## lpp (Major outer membrane lipoprotein Lpp) in Klebsiella pneumoniae

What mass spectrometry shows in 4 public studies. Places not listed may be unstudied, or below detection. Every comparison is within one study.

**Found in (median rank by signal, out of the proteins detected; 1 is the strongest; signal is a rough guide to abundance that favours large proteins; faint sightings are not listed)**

- cultured cells: no. 94 of 1900 (4 studies, 2 to 680)

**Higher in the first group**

- cultured Klebsiella pneumoniae multi-drug resistant clinical isolate KC32 cells grown in LB broth | lyophilized vs flash-frozen cell pellets before bead-beating | 2.2x (n=5)

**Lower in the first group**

- PaDBS1R1-resistant Klebsiella pneumoniae grown in LB medium vs PaDBS1R1-sensitive Klebsiella pneumoniae grown in LB medium | resistant vs sensitive strain, both grown with 5.8 µmol/L PaDBS1R1 | 2.1x (n=3)